**Aminotransferase (PA4722) in Pseudomonas aeruginosa [Q9HV76]**

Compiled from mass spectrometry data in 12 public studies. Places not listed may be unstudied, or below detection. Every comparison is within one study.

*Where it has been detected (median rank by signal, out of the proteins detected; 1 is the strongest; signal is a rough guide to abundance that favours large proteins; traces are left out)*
* cultured cells  #1100 of 2800 (9 studies, middle half 980 to 1200)
* cultured cells (Pseudomonas aeruginosa with Pseudomonas phage phiKZ)  #1200 of 3000 (2 studies, 1100 to 1400)
* cultured cells (Pseudomonas aeruginosa with Pseudomonas phage WCHPA-P1)  #1500 of 3400 (1 study)
* intracellular in epithelial cells (Pseudomonas aeruginosa with Homo sapiens)  #2500 of 4200 (1 study)

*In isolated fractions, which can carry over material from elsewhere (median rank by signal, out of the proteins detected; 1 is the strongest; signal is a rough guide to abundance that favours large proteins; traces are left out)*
* cultured cells, extracellular vesicles  #430 of 1800 (1 study)